# Mus musculus Pla2g4a (Cytosolic phospholipase A2)

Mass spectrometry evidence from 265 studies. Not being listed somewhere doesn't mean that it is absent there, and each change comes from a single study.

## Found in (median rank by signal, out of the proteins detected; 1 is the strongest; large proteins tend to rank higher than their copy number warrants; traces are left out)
- N9 microglia; #140 of 6300 (1 study)
- MutuDC cells; #320 of 6400 (1 study)
- lung fibroblasts; #340 of 7100 (1 study)
- tenocytes; #360 of 6200 (1 study)
- fibroblasts; #460 of 7900 (1 study)
- LLC cells; #420 of 5500 (1 study)
- TtT/GF cells; #250 of 2000 (1 study)
- pancreatic cancer cells; #500 of 7100 (1 study)
- cortical astrocytes; #570 of 6500 (1 study)
- BMA3.1A7 cells; #580 of 5500 (1 study)
- RAW264.7 cells; #600 of 4900 (5 studies, 440 to 1100)
- CLU177 cells; #590 of 4100 (1 study)
- immortalized macrophages; #700 of 4900 (1 study)
- muscle stem cells; #870 of 6900 (1 study)
- J774A.1 cells; #610 of 3200 (2 studies, 230 to 990)
- Ba/F3 cells; #830 of 4900 (3 studies, 340 to 1400)
- pericytes; #850 of 5000 (1 study)
- NIH-3T3 cells; #810 of 4600 (8 studies, middle half 570 to 980)
- lung adenocarcinoma cells; #930 of 5500 (1 study)
- MPC3 cells; #640 of 2500 (1 study)
- superior mesenteric artery; #630 of 2400 (1 study)
- pulmonary artery smooth muscle cells; #610 of 2200 (1 study)
- IMG microglial cells; #1200 of 7700 (2 studies, 490 to 1800)
- primary myoblasts; #1000 of 6000 (1 study)
- BV-2 cells; #1000 of 6000 (5 studies, 480 to 1600)
- iKras PDAC cells; #980 of 5100 (1 study)
- granulosa cells; #800 of 3200 (1 study)
- J774A.1 cells (Mus musculus with Mycobacterium smegmatis); #300 of 430 (1 study)
- glomeruli; #1400 of 9700 (1 study)
- thoracic aorta; #1300 of 7900 (1 study)
- colon (Mus musculus with Citrobacter rodentium); #1000 of 4700 (1 study)
- RAW264.7 cells (Mus musculus with Streptococcus suis); #780 of 2800 (1 study)
- embryonic fibroblasts; #1100 of 5500 (23 studies, middle half 920 to 1500)
- mesangial cells; #930 of 3500 (1 study)
- small cell lung cancer cells; #1200 of 5700 (1 study)
- blood progenitor cells; #1400 of 8300 (1 study)
- alveolar macrophages; #1000 of 4000 (1 study)
- splenic red pulp macrophages; #1400 of 6400 (1 study)
- Hoxb8 progenitor cells; #1200 of 4800 (1 study)
- bone marrow-derived macrophages; #1300 of 5600 (10 studies, middle half 1100 to 1800)
- immortalized bone marrow-derived macrophages; #1200 of 4800 (4 studies, 260 to 1800)
- cultured microglia; #1500 of 7000 (1 study)
- macrophages; #1300 of 5500 (2 studies, 660 to 2000)
- kidney glomerulus; #1700 of 8800 (1 study)
- gastric epithelial cells; #1200 of 4400 (1 study)
- skin fibroblasts; #1400 of 5400 (1 study)
- Hoxb8-FL cells; #980 of 2600 (1 study)
- jejunum; #1800 of 7600 (2 studies, 1500 to 2100)
- Hoxb8-derived neutrophils; #1300 of 3900 (1 study)
- cecal submucosal edema; #930 of 2100 (1 study)
- NCU10K cells; #1200 of 3600 (1 study)
- leukemia stem cells; #1700 of 6100 (2 studies, 1100 to 2200)
- distal colon; #1600 of 6000 (1 study)
- spinal cord macrophages; #2000 of 8400 (1 study)
- preosteoclasts; #1600 of 5600 (1 study)
- proximal colon; #1700 of 5900 (1 study)
- microglia; #1800 of 6000 (9 studies, middle half 1700 to 2200)
- lineage-negative bone marrow cells; #1500 of 4000 (1 study)
- ileum; #1500 of 3800 (2 studies, 1100 to 1800)
- liver-recruited macrophages; #1600 of 4600 (1 study)
- Hoxb8-derived macrophages; #1800 of 5100 (2 studies, 1400 to 2200)
- stomach; #2200 of 7700 (3 studies, 2000 to 2300)
- monocytic MDSCs; #1100 of 1900 (1 study)
- sperm; #1700 of 4600 (2 studies, 1500 to 2000)
- large intestine; #2200 of 7300 (1 study)
- bone marrow monocytes; #1700 of 4100 (1 study)
- hematopoietic progenitor cells; #2200 of 6600 (1 study)
- ovary; #2200 of 6900 (2 studies, 2100 to 2300)
- spleen; #2400 of 7800 (8 studies, middle half 2000 to 3100)
- colon; #1900 of 4800 (7 studies, 1400 to 2900)
- C2C12 cells; #2100 of 6100 (2 studies, 840 to 3400)
- aortic root; #1400 of 2400 (1 study)
- colon epithelium (Mus musculus with Citrobacter rodentium); #2200 of 6300 (1 study)
- bone marrow; #2500 of 7600 (2 studies, 2000 to 3000)
- kidney; #2300 of 6300 (8 studies, middle half 2200 to 3500)
- Pfa1 cells; #1900 of 4100 (1 study)
- calvarial osteoblasts; #2000 of 4800 (1 study)
- CT26 cells; #1300 of 2100 (1 study)
- mast cells; #2400 of 6600 (1 study)
- aorta; #2000 of 4400 (3 studies, 1900 to 2300)
- preMegE bone marrow progenitors; #1900 of 4200 (1 study)
- mammary tumor cells; #1600 of 2700 (1 study)
- forebrain; #2600 of 7600 (1 study)
- lung neutrophils; #1900 of 4000 (2 studies, 1800 to 2000)
- bone marrow neutrophils; #1900 of 4000 (3 studies, 1100 to 1900)
- peritoneal macrophages; #2500 of 6800 (1 study)
- colon epithelial cells; #2300 of 5800 (4 studies, 1400 to 3100)
- bone marrow-derived dendritic cells (Mus musculus with Murine coronavirus); #1600 of 2600 (1 study)
- podocytes; #2700 of 7400 (1 study)
- bone marrow inflammatory monocytes; #2600 of 6700 (1 study)
- midbrain; #2400 of 5100 (1 study)
- small intestine; #2600 of 6000 (2 studies, 2200 to 2900)
- glomerulus; #2200 of 4200 (3 studies, 1700 to 2500)
- paw skin; #2800 of 6900 (2 studies, 2500 to 3200)
- 3T3-L1 adipocytes; #1900 of 3000 (1 study)
- bEnd.3 cells; #2500 of 5300 (2 studies, 2200 to 2800)
- intestine; #3000 of 7600 (3 studies, 2700 to 3600)
- blood basophils; #2100 of 3700 (1 study)
- circle of Willis; #2200 of 4000 (1 study)
- heart left ventricle; #2500 of 5100 (1 study)
- pancreatic cancer organoids; #2500 of 5100 (1 study)
- Pfa1 embryonic fibroblasts; #1900 of 2800 (1 study)
- ML-1 cells; #3000 of 7100 (1 study)
- bone marrow-derived dendritic cells; #1900 of 2900 (2 studies, 1600 to 2200)
- back skin; #2200 of 3600 (1 study)
- lung; #2900 of 6500 (12 studies, middle half 2200 to 3600)
- intestinal epithelial cells; #3100 of 7300 (1 study)
- cerebrospinal fluid; #1900 of 2800 (1 study)
- AML cells; #2800 of 5600 (1 study)
- intestinal organoids; #2700 of 5300 (2 studies, 2200 to 3200)
- blood myeloid cells; #2900 of 6000 (1 study)
- synovial fluid cells; #2100 of 3100 (1 study)
- gonadal white adipocytes; #3300 of 7600 (1 study)
- tendon; #2300 of 3600 (1 study)
- forearm bone; #3200 of 6400 (1 study)
- cancer-associated fibroblasts; #3000 of 5500 (1 study)
- right atrium; #3100 of 5500 (2 studies, 2800 to 3300)
- preCFU-E bone marrow progenitors; #2800 of 4400 (1 study)
- CD8+ T cells; #3700 of 7700 (2 studies, 2000 to 5400)
- gonadal adipose tissue; #3400 of 6400 (1 study)
- cecum; #2800 of 4200 (1 study)
- peritoneal exudate cells; #3000 of 4700 (1 study)
- cardiac outflow tract; #3500 of 6200 (1 study)
- pelvis; #3500 of 6100 (1 study)
- peritoneal mast cells; #3100 of 4700 (1 study)
- femur; #3600 of 6200 (1 study)
- lung tumor; #3400 of 5500 (1 study)
- hippocampus; #3800 of 6800 (1 study)
- brain endothelial cells; #3400 of 5500 (3 studies, 880 to 3700)
- left atrium; #3400 of 5300 (2 studies)
- visceral adipose tissue; #4400 of 8700 (1 study)
- heart; #3800 of 6200 (2 studies, 3200 to 4400)
- C2C12 myotubes; #3600 of 5400 (2 studies, 2400 to 4800)
- subcutaneous white adipose tissue; #3800 of 6100 (3 studies, 3800 to 4500)
- adipose tissue; #4000 of 6500 (1 study)
- testis; #4800 of 8900 (2 studies, 4700 to 4800)
- epididymal white adipose tissue; #3900 of 5900 (2 studies, 3000 to 4800)
- cortex; #4100 of 6700 (1 study)
- mIMCD3 cells; #3700 of 5400 (1 study)
- diaphragm; #4000 of 6100 (1 study)
- B16-F10 cells; #4500 of 7400 (1 study)
- thymus; #4600 of 7900 (2 studies, 4000 to 5200)
- subcutaneous adipose tissue; #4900 of 8700 (1 study)
- E0771 cells; #4200 of 6000 (1 study)
- anterior presomitic mesoderm; #4700 of 7500 (1 study)
- somites; #4800 of 7500 (1 study)
- liver; #4800 of 7600 (6 studies, 3200 to 5200)
- brain; #5100 of 8100 (4 studies, 880 to 6700)
- posterior presomitic mesoderm; #5000 of 7400 (1 study)

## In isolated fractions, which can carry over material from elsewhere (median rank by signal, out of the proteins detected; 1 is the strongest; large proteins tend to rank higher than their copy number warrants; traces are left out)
- embryonic fibroblasts, cytoplasm; #310 of 2000 (1 study)
- primary myoblasts, cytoplasm; #520 of 3800 (1 study)
- J774 macrophages, light membranes; #510 of 3100 (1 study)
- hepatic stellate cells, cytosol; #700 of 3100 (1 study)
- bone marrow, cytoplasm; #1200 of 7300 (1 study)
- mesothelial cells, cytosol; #960 of 4200 (1 study)
- MH-S cells, extracellular vesicles; #970 of 4300 (1 study)
- embryonic fibroblasts, membranes; #900 of 3700 (1 study)
- bone marrow, membranes; #1600 of 8900 (1 study)
- small intestinal epithelial cells, cytosol; #1300 of 4900 (1 study)
- brain microvessels, microvascular fragments; #2000 of 9100 (1 study)

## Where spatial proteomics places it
- cytosol; RAW264.7 cells

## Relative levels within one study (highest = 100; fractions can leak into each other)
- mesangial cells 100, glomerular endothelial cells 5
- kidney 100, brain 53, liver 50
- spleen 100, stomach 84, bone marrow 76, large intestine 74, down to brain 18
- paw skin 100, sciatic nerve 49, dorsal spinal cord 38, dorsal root ganglion 26
- fractions of 4T1 cells: blebbisomes 100, large extracellular vesicles 97, 2800 g pellet 79, small extracellular vesicles 54, down to motile vesicles 39

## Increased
- mouse EPP2 pancreatic cancer cells with doxycycline-induced Cas9; Elp3 knockout vs control, both DMSO: 1.5× (n=5)
- medium conditioned for 24 h by gonadal white adipose tissue adipocytes from high-fat-diet-fed mice; medium from Atg7 knockout adipocytes vs medium from wild type adipocytes, both on high-fat diet: 2.2× (n=4)
- extracted fraction of kidneys from mice; Pkd1nl/nl vs wild type: 5.4× (n=4)
- kidney of mice with hepatocyte-specific Uox deletion and control mice; liver-specific Uox knockout vs control: 2.1× (n=6)
- mouse kidney medullary (KM) cells; ethanol vs untreated, in Bbs4 knockout cells: quantified only in Bbs4 KO EtOH (n=3)
- Slc33a1 knockout KPK mouse lung cancer cells; Slc33a1 knockout with empty vector vs Slc33a1 cDNA add-back: 1.6× (n=3)
- liver of mice; CDAHFD vs regular chow: 1.9× (n=6)
- liver of male C57BL/6 mice; CCl4 vs olive oil control: 1.4× (n=3)
- livers of adult female mice after 24 h fasting; hepatocyte Tsc1 knockout with RagA GTP vs wild type: 1.3× (n=4)
- cytoplasmic fraction of livers from 3-month-old C57BL/6 mice; hepatocyte-specific Atg7 knockout vs control: 3.6×
- mouse macrophages in culture; Neisseria OMVs (50 µg/mL, 24 h) vs PBS: 1.9× (n=3)
- mouse NIH-3T3 fibroblasts; valinomycin vs vehicle: 1.7× (n=3)
- pancreas of mice; cerulein-induced acute pancreatitis vs sham: 1.7× (n=6)
- right ventricle of mice; Pkp2 conditional knockout vs control: 1.4× (n=5)
- sorted male germ cells from mouse testis; zygotene vs leptotene spermatocytes: quantified only in Zygotene (n=3)

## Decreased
- secreted proteins in concentrated culture supernatant of mouse 9091 pancreatic cancer cells; trametinib plus nintedanib (3 days) vs untreated: 2.1× (n=3)
- secreted proteins in concentrated culture supernatant of mouse 9091 pancreatic cancer cells; trametinib plus nintedanib (7 days) vs untreated: 2.4× (n=3)
- mouse C3H10T1/2 cells; Acly shRNA knockdown vs control: 1.5× (n=3)
- cultured dorsal root ganglion explants of adult wild-type mice; oxaliplatin (50 uM, 48 h) vs vehicle: 1.6× (n=4)
- mouse embryonic fibroblasts and early iPSC colonies during reprogramming with Yamanaka factors; CYLD-deficient vs wild-type, day 4 of reprogramming: 1.5× (n=3)
- mouse embryonic fibroblasts and early iPSC colonies during reprogramming with Yamanaka factors; day 3 vs day 0 of reprogramming, wild-type: 1.9× (n=3)
- inguinal white adipose tissue of adult male C57BL/6J mice; high-fat diet-induced obesity vs chow-fed control: 1.8× (n=5)
- mini-gut organoids grown from mouse Lgr5+ intestinal stem cells in Matrigel; differentiated enterocyte-like state (Wnt inhibition with IWP-2) vs crypt-like state (Wnt stimulation with CHIR99021): 9.5× (n=3)
- mini-gut organoids grown in Matrigel from mouse Lgr5+ intestinal stem cells; differentiated (Wnt inhibition, IWP-2) vs crypt-like (Wnt stimulation, CHIR99021): 9.8× (n=3)
- kidney of C57BL/6J mice; 4 weeks vs 1 week of age: 3.5× (n=10)
- cultured primary mouse mast cells; IL-4 vs untreated: 1.5× (n=4)
- cultured primary mouse mast cells; IgE and IL-4 vs untreated: 1.7× (n=4)
- conditioned medium of cultured pancreatic cancer cells derived from KPCP mouse tumors; BB94 vs DMSO: 1.6× (n=3)
- superior mesenteric artery of 14-week-old mice; smooth muscle-specific LRP1 knockout vs wild type: 1.5× (n=4)

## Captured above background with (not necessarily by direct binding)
- streptavidin pull-downs of biotinylated proteins from BV-2 mouse microglia expressing TurboID alone vs streptavidin pull-downs of biotinylated proteins from untransduced BV-2 mouse microglia; TurboID-expressing cells vs untransduced cells, both with biotin and PBS: quantified only in TurboID PBS (n=3)
- anti-FLAG pull-downs from Atg7 knockout mouse embryonic fibroblasts; ATG7(2) pull-down vs empty vector pull-down: 2× (n=3)
- streptavidin pull-downs of biotinylated proteins from S-phase synchronized mouse NIH3T3 cells; MCM2-TurboID pull-down vs control: 3.6× (n=2)
- streptavidin pull-downs of biotinylated proteins from S-phase synchronized mouse NIH3T3 cells; POLE3-TurboID pull-down vs control: 3.8× (n=2)

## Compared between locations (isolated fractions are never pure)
- extracellular vesicles from mouse 4T1 breast cancer cells; MoVes vs large EVs: 2.8× lower (n=3)
- Mus musculus; cTECs vs mTECs: 1.9× lower (n=3)
- Mus musculus; kidney vs brain: 1.8× higher (n=2)
- Mus musculus; mesangial cells vs endothelial cells: 21× higher (n=5)
- Mus musculus; pDC vs cDC2: 3.2× lower (n=4)
- Mus musculus; preCFU-E vs preMegE, both wild type: 2.2× lower (n=3)
- heart tissue of mice; right atrium vs right ventricle: 2.7× higher (n=3)

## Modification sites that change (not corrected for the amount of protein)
- S2 phosphorylation (P47713): mouse NIH3T3 cell clones stably expressing human Erk1; BVD-523 vs no inhibitor, Erk1 R84S, day 3: 3.1× lower (n=3)
- S431 phosphorylation (P47713): mouse 3T3-L1 adipocytes differentiated in culture; dexamethasone vs untreated, both unstimulated: 5.4× lower (n=4)
- S434 phosphorylation (P47713): mouse Ba/F3 pro-B cells expressing JAK2; JAK2 V617F vs wild-type JAK2, both untreated: 1.6× higher (n=4)
- S434 phosphorylation (P47713): mouse Ba/F3 pro-B cells expressing JAK2; EPO vs untreated, wild-type JAK2: 1.7× lower (n=4)
- S434 phosphorylation (P47713): mouse NIH3T3 cell clones stably expressing human Erk1; day 3 vs day 1 after plating, Erk1 R84H: 2.3× higher (n=3)
- S435 phosphorylation (P47713): mouse Ba/F3 pro-B cells expressing JAK2 V617F; Ybx1 shRNA knockdown vs non-targeting shRNA: 2.2× higher (n=4)
- S437 phosphorylation (P47713): mouse 3T3-L1 adipocytes differentiated in culture; dexamethasone vs untreated, both insulin-stimulated: 6.6× lower (n=4)
- S437 phosphorylation (P47713): mouse 3T3-L1 adipocytes differentiated in culture; dexamethasone vs untreated, both unstimulated: 6.6× lower (n=4)
- S437 phosphorylation (P47713): mouse NIH3T3 cell clones stably expressing human Erk1; day 3 vs day 1 after plating, Erk1 R84H: 1.7× higher (n=3)
- S515 phosphorylation (P47713): mouse 3T3-L1 adipocytes differentiated in culture; dexamethasone vs untreated, both insulin-stimulated: 1.9× lower (n=4)
- S726 phosphorylation (P47713): mouse Ba/F3 pro-B cells expressing JAK2; ruxolitinib and EPO vs EPO alone, wild-type JAK2: 3× lower (n=4)
- S726 phosphorylation (P47713): mouse NMuMG mammary epithelial cells stably expressing the indicated construct; Fgfr2 lacking exon 18 overexpression vs GFP: 1.7× higher (n=4)
- S726 phosphorylation (P47713): mouse NMuMG mammary epithelial cells stably expressing the indicated construct; Fgfr2 lacking exon 18 vs full-length Fgfr2: 1.6× higher (n=4)
- S728 phosphorylation (P47713): mouse Ba/F3 pro-B cells expressing JAK2; ruxolitinib and EPO vs EPO alone, wild-type JAK2: 2× lower (n=4)
- S728 phosphorylation (P47713): ULK1/ULK2 double knockout mouse embryonic fibroblasts; human ULK1 re-expression vs vector control, both starved in HBSS: 5.8× higher (n=5)
- S730 phosphorylation (P47713): quiescent primary lung fibroblasts from mice, grown to confluence in culture; 32 °C vs 37 °C, both in 350 mOsm/l medium: 1.6× lower (n=2)
- T268 phosphorylation (P47713): mouse Ba/F3 pro-B cells expressing JAK2; ruxolitinib and EPO vs EPO alone, wild-type JAK2: 2.4× lower (n=4)
- T268 phosphorylation (P47713): ULK1/ULK2 double knockout mouse embryonic fibroblasts; HBSS starvation (1 h) vs fed DMEM, in ULK1-re-expressing cells: 2.1× higher (n=5)
- Y456 phosphotyrosine (P47713): mouse NMuMG mammary epithelial cells stably expressing the indicated construct; Fgfr2 lacking exon 18 vs full-length Fgfr2: 2.9× higher (n=3)
- Y534 phosphotyrosine (P47713): mouse NMuMG mammary epithelial cells stably expressing the indicated construct; Fgfr2 lacking exon 18 vs full-length Fgfr2: 1.8× lower (n=3)